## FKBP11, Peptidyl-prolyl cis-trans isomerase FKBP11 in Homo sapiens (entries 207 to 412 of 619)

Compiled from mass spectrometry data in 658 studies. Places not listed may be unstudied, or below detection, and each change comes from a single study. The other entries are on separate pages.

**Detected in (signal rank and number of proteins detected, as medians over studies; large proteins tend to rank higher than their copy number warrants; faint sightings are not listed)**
- HFFF2 cells: rank 2200 of 6700 (1 study)
- amniotic fluid cells: rank 1400 of 2700 (1 study)
- UPMD2 cells: rank 1600 of 3200 (1 study)
- liver metastasis: rank 2300 of 7000 (1 study)
- OMM2.3 cells: rank 1600 of 3300 (1 study)
- keratinocytes: rank 1800 of 4100 (4 studies, 1700 to 2100)
- meibomian gland carcinoma cells: rank 1700 of 3800 (1 study)
- skin: rank 2000 of 5000 (2 studies, 1700 to 2300)
- HFF-1 cells (Homo sapiens with Monkeypox virus): rank 1500 of 3000 (1 study)
- KG-1a cells: rank 2200 of 6000 (1 study)
- HEK293 cells: rank 2200 of 6100 (15 studies, middle half 1800 to 2800)
- iPSC-derived macrophages: rank 2700 of 9100 (1 study)
- WI-38 cells: rank 1400 of 2500 (1 study)
- LS1034 cells: rank 2500 of 7900 (1 study)
- SUIT-2 cells: rank 1400 of 2500 (1 study)
- HCT-15 cells: rank 2100 of 5400 (1 study)
- proximal tubular epithelial cells: rank 2300 of 6400 (1 study)
- HepaRG cells: rank 1400 of 2300 (2 studies, 1300 to 1400)
- NCH82 cells: rank 1500 of 2600 (1 study)
- A549 cells (Homo sapiens with Influenza A virus): rank 2400 of 7100 (4 studies, 2400 to 5500)
- bone marrow mesenchymal progenitor cells: rank 1700 of 3500 (1 study)
- synovial membrane: rank 2400 of 7000 (1 study)
- lung: rank 2200 of 5800 (5 studies, 1200 to 3900)
- dermal microvascular endothelial cells: rank 2400 of 6700 (2 studies, 2100 to 2700)
- NUGC cells: rank 1400 of 2200 (1 study)
- kidney endothelial cells: rank 2700 of 8500 (1 study)
- MCF10A cells: rank 2500 of 7400 (3 studies, 2400 to 3100)
- induced pluripotent stem cells: rank 2600 of 7700 (12 studies, middle half 2300 to 2900)
- MCF7 cells: rank 2400 of 6600 (15 studies, middle half 1900 to 2800)
- placenta barrier model: rank 2500 of 7000 (1 study)
- ovarian carcinoma: rank 2000 of 4400 (1 study)
- HGEK-16 gingival keratinocytes: rank 1700 of 3100 (1 study)
- leukemic stem/progenitor cells: rank 2600 of 7800 (1 study)
- ovarian tumor: rank 2600 of 7300 (3 studies, 2300 to 2600)
- breast: rank 2500 of 6600 (2 studies, 2300 to 2600)
- SNU-387 cells: rank 2400 of 6300 (2 studies, 1600 to 3200)
- transplanted colon organoids: rank 2100 of 4700 (1 study)
- aortic endothelial cells: rank 2400 of 6100 (2 studies, 2300 to 2400)
- iPSC-derived cardioids: rank 2100 of 4600 (1 study)
- OCI-Ly1 cells: rank 2700 of 7900 (1 study)
- melanoma: rank 2400 of 6100 (2 studies, 2000 to 2800)
- SCaBER cells: rank 2300 of 5400 (1 study)
- pancreatic tumor epithelium: rank 1700 of 3200 (1 study)
- HFFF2 cells (Homo sapiens with Human betaherpesvirus 5): rank 2500 of 6800 (1 study)
- jejunal enterocytes: rank 2400 of 6200 (1 study)
- HUVEC-CS cells: rank 2400 of 5900 (1 study)
- HepG2 cells: rank 2700 of 7800 (11 studies, middle half 1600 to 3500)
- EBC-1 cells: rank 2600 of 7100 (1 study)
- Burkitt lymphoma tumor: rank 2200 of 4900 (1 study)
- Kasumi-1 cells: rank 2200 of 5200 (2 studies, 1700 to 2700)
- internal thoracic artery endothelial cells: rank 1700 of 3000 (1 study)
- head and neck squamous cell carcinoma tumor: rank 3000 of 9200 (1 study)
- SUM159PT cells: rank 2400 of 6000 (4 studies, 1800 to 3300)
- HMEC-1 cells: rank 1800 of 3300 (1 study)
- BE(2)-C cells: rank 2700 of 7400 (1 study)
- HaCaT cells: rank 2900 of 8400 (3 studies, 960 to 3500)
- foreskin fibroblasts: rank 1700 of 3000 (3 studies, 1200 to 2800)
- CuFi-5 cells: rank 1900 of 3700 (1 study)
- BT-549 cells: rank 2300 of 5200 (2 studies, 1200 to 3400)
- lung endothelial cells: rank 2900 of 8500 (1 study)
- brain microvascular endothelial cells: rank 2200 of 4900 (5 studies, 1800 to 2800)
- ARPE-19 cells: rank 2600 of 6600 (2 studies, 1700 to 3500)
- aortic valve: rank 2000 of 3800 (1 study)
- VCaP cells: rank 2500 of 6300 (2 studies, 2500 to 2600)
- Jurkat cells: rank 2600 of 6500 (9 studies, middle half 2000 to 3100)
- ChiPS4 cells: rank 2000 of 3900 (1 study)
- N/TERT-1 keratinocytes: rank 2700 of 6900 (1 study)
- OECM-1 cells: rank 2600 of 6700 (1 study)
- KG-1 cells: rank 2500 of 6000 (1 study)
- urothelial cells: rank 2800 of 7500 (1 study)
- pleura: rank 2400 of 5500 (1 study)
- A1847 cells: rank 2200 of 4400 (1 study)
- urothelial cells (Homo sapiens with BK polyomavirus): rank 2900 of 7500 (1 study)
- kidney tubular epithelial cells: rank 3200 of 9200 (1 study)
- OCI-AML3 cells: rank 2000 of 3500 (2 studies, 1200 to 2700)
- CD3+ T cells: rank 1800 of 3100 (1 study)
- breast tumor: rank 2200 of 4500 (4 studies, 600 to 2300)
- U-87 MG cells: rank 2500 of 5400 (2 studies, 32 to 4900)
- MNT-1 cells: rank 2500 of 5800 (2 studies, 2100 to 3000)
- cancer cell lines: rank 2700 of 6600 (1 study)
- tumor: rank 2700 of 6200 (1 study)
- brown adipocytes: rank 1900 of 3100 (1 study)
- HPNE cells: rank 2400 of 4900 (1 study)
- colorectal tumor: rank 2100 of 4000 (5 studies, 920 to 2700)
- DU145 cells: rank 2700 of 6200 (2 studies, 1600 to 3700)
- AML cells: rank 2600 of 6000 (3 studies, 2300 to 3200)
- 293T cells (Homo sapiens with Severe acute respiratory syndrome coronavirus 2): rank 3000 of 7600 (1 study)
- MDA-MB-231 cells: rank 2400 of 4900 (8 studies, middle half 1500 to 3200)
- cancer-associated fibroblasts: rank 2800 of 6700 (2 studies, 990 to 4600)
- CD8+ T cell clones: rank 1800 of 2800 (1 study)
- TIG-3 cells: rank 2800 of 6700 (1 study)
- colon organoids: rank 3000 of 7500 (1 study)
- osteosarcoma cells: rank 2900 of 7100 (1 study)
- HAP1 cells: rank 2900 of 7100 (9 studies, middle half 2500 to 3100)
- cardiac endothelial cells: rank 3200 of 8400 (1 study)
- SK-N-BE(2)-C cells: rank 2400 of 4700 (1 study)
- kidney: rank 2400 of 4700 (2 studies, 1800 to 2900)
- induced regulatory T cells: rank 2100 of 3500 (1 study)
- OCI-AML5 cells: rank 2700 of 5900 (1 study)
- fibroblasts (Homo sapiens with human cytomegalovirus): rank 2800 of 6600 (1 study)
- A-498 cells: rank 2600 of 5300 (2 studies, 2200 to 3000)
- HLE-B3 cells: rank 2400 of 4600 (1 study)
- SNU-C5 cells (Homo sapiens with Escherichia coli): rank 3400 of 9100 (1 study)
- Calu-3 cells: rank 3100 of 7400 (2 studies, 3000 to 3100)
- RS4;11 cells: rank 2700 of 5800 (1 study)
- 143B cells: rank 2400 of 4500 (1 study)
- adrenal gland: rank 3000 of 6900 (2 studies, 2600 to 3400)
- lymphoblastoid cells: rank 2200 of 3600 (2 studies, 1600 to 2700)
- SK-N-SH cells (Homo sapiens with West Nile virus): rank 2000 of 3200 (1 study)
- SNU-C5 cells: rank 3200 of 8000 (1 study)
- LN-229 cells: rank 1900 of 2900 (1 study)
- WM239A cells: rank 3100 of 7200 (1 study)
- endothelial cells: rank 2400 of 4300 (1 study)
- SK-N-SH cells: rank 2100 of 3300 (1 study)
- RH36 cells: rank 2400 of 4300 (1 study)
- SK-MEL-147 cells: rank 3300 of 8000 (1 study)
- TT cells: rank 3300 of 8100 (1 study)
- JeKo-1 cells: rank 2700 of 5500 (1 study)
- C3A cells: rank 2200 of 3400 (1 study)
- intracellular in epithelial cells (Pseudomonas aeruginosa with Homo sapiens): rank 2400 of 4200 (1 study)
- ACHN cells: rank 2200 of 3400 (1 study)
- Merkel cell carcinoma xenograft tumor (Homo sapiens with Mus musculus): rank 3800 of 11000 (1 study)
- Tig120 fibroblasts: rank 2200 of 3500 (1 study)
- midbrain organoids: rank 2900 of 6300 (1 study)
- MRC-5 cells (Homo sapiens with Simian adenovirus Y25 with Severe acute respiratory syndrome coronavirus 2): rank 2900 of 5900 (1 study)
- SK-N-SH cells (Homo sapiens with Japanese encephalitis virus): rank 2100 of 3200 (1 study)
- A549 cells (Homo sapiens with Severe acute respiratory syndrome coronavirus 2): rank 2900 of 6000 (2 studies, 2700 to 3100)
- embryonic stem cells: rank 3200 of 7100 (4 studies, 1400 to 5000)
- iPSC-derived cardiac cells: rank 3100 of 6800 (1 study)
- naive pluripotent stem cells: rank 2500 of 4300 (1 study)
- NB1 cells: rank 3400 of 8300 (2 studies, 2400 to 4400)
- N/TERT keratinocytes: rank 2600 of 4700 (1 study)
- urinary bladder: rank 2600 of 4600 (1 study)
- MRC-5 cells: rank 2900 of 5900 (1 study)
- naive T cells: rank 2800 of 5400 (1 study)
- A549 cells: rank 3100 of 6500 (23 studies, middle half 2200 to 3700)
- Calu-3 cells (Homo sapiens with Severe acute respiratory syndrome coronavirus 2): rank 3300 of 7500 (2 studies, 3300 to 3400)
- colon submucosa/wall: rank 2100 of 3000 (1 study)
- CCRF-CEM cells: rank 2300 of 3600 (1 study)
- urothelial tumoroids: rank 2400 of 3800 (1 study)
- urothelial tumor cells: rank 2300 of 3700 (1 study)
- HT-1080 cells: rank 3600 of 8500 (2 studies, 3400 to 3700)
- A549-ACE2 cells (Homo sapiens with Severe acute respiratory syndrome-related coronavirus): rank 2900 of 5700 (1 study)
- hTERT RPE-1 cells: rank 3300 of 7100 (3 studies, 2100 to 4700)
- PEER cells: rank 2300 of 3400 (1 study)
- bronchoalveolar lavage fluid: rank 2700 of 4600 (1 study)
- NCI-H660 cells: rank 3800 of 9500 (1 study)
- temporal artery: rank 2600 of 4200 (1 study)
- HFF cells infected with parasites (Toxoplasma gondii with Homo sapiens): rank 2500 of 4000 (1 study)
- paraganglioma: rank 2300 of 3500 (1 study)
- A549 cells (Homo sapiens with Influenza B virus): rank 2900 of 5300 (1 study)
- choroid plexus organoids: rank 3200 of 6300 (1 study)
- HFFF-TERT fibroblasts (Homo sapiens with Human betaherpesvirus 5): rank 3300 of 7000 (2 studies, 2700 to 4000)
- MD55A3 cells: rank 3500 of 7700 (1 study)
- HSMM-C3 cells: rank 2600 of 4100 (1 study)
- SW48 cells: rank 2300 of 3400 (1 study)
- stem cell-derived cardiomyocyte aggregates: rank 2500 of 4000 (1 study)
- H441 cells: rank 3600 of 7700 (2 studies, 2800 to 4300)
- cerebral organoids: rank 3000 of 5400 (2 studies, 1900 to 4100)
- patient-derived tumoroids: rank 3300 of 6600 (1 study)
- A549-ACE2 cells (Homo sapiens with Severe acute respiratory syndrome coronavirus 2): rank 3200 of 6000 (2 studies, 2700 to 3600)
- DKFZ-BT40 cells: rank 3100 of 5600 (1 study)
- colon goblet cells: rank 3400 of 6800 (1 study)
- jejunal enteroids: rank 3400 of 6700 (1 study)
- Mast97 cells: rank 3900 of 8700 (1 study)
- blastocyst: rank 3200 of 5800 (1 study)
- SK-HEP-1 cells: rank 2500 of 3600 (1 study)
- T2 cells: rank 2900 of 4700 (1 study)
- KURAMOCHI cells: rank 3100 of 5100 (1 study)
- NALM-6 cells: rank 3900 of 8100 (1 study)
- A431 cells: rank 3400 of 6200 (2 studies, 3000 to 3800)
- A673 cells: rank 3400 of 6300 (1 study)
- glioma stem cells: rank 4000 of 8500 (2 studies, 2300 to 5700)
- HFFF-TERT fibroblasts (Homo sapiens with human cytomegalovirus): rank 3300 of 5800 (1 study)
- GP2d cells: rank 3600 of 6700 (1 study)
- HEK293 Flp-In cells: rank 4000 of 8400 (1 study)
- stem cell-derived cerebral organoids: rank 3300 of 5600 (1 study)
- LPS141 cells: rank 4000 of 8200 (1 study)
- intestinal organoid monolayers (Homo sapiens with microbial community): rank 3500 of 6300 (1 study)
- skin organoid epidermis: rank 3700 of 7100 (1 study)
- T-ALL cells: rank 3900 of 7500 (1 study)
- OVCAR-8 cells: rank 3600 of 6300 (2 studies, 2700 to 4400)
- giant cell tumor of bone cells: rank 3800 of 7000 (1 study)
- HBEC3-KT cells: rank 3100 of 4600 (1 study)
- induced neurons: rank 3900 of 7600 (1 study)
- A549 cells (Homo sapiens with Simian adenovirus Y25 with Severe acute respiratory syndrome coronavirus 2): rank 3600 of 6400 (1 study)
- MIA PaCa-2 cells: rank 3700 of 6700 (2 studies, 2900 to 4500)
- AML blasts: rank 3400 of 5800 (2 studies, 3400 to 3500)
- PSN1 cells: rank 4300 of 8900 (1 study)
- KCNR cells: rank 4300 of 8700 (1 study)
- HFFF-TERT fibroblasts: rank 3800 of 6900 (2 studies, 3600 to 4000)
- K029A cells: rank 3700 of 6600 (1 study)
- NIH:OVCAR-3 cells: rank 3200 of 4900 (1 study)
- SH-SY5Y cells: rank 4200 of 8400 (5 studies, 1900 to 5000)
- dental pulp stem cells: rank 3000 of 4400 (1 study)
- A549-ACE2 cells: rank 3700 of 6300 (1 study)
- HFFF-TERT fibroblasts (Homo sapiens with Vaccinia virus): rank 3800 of 6900 (2 studies, 3800 to 3900)
- fibroblasts (Homo sapiens with Murine respirovirus): rank 4000 of 7300 (1 study)
- ME-1 cells: rank 3500 of 5800 (1 study)
- lung microvascular endothelial cells: rank 3200 of 4600 (1 study)
- Flp-In 293 cells: rank 4100 of 7700 (1 study)
- NCI-H292 cells: rank 3700 of 6000 (1 study)
- bronchial epithelial cells (Homo sapiens with Severe acute respiratory syndrome coronavirus 2): rank 3500 of 5400 (1 study)
- NCI-H929 cells: rank 4400 of 8500 (1 study)
- MAST109 cells: rank 4500 of 8700 (1 study)
- renal proximal tubular epithelial cells: rank 4200 of 7500 (1 study)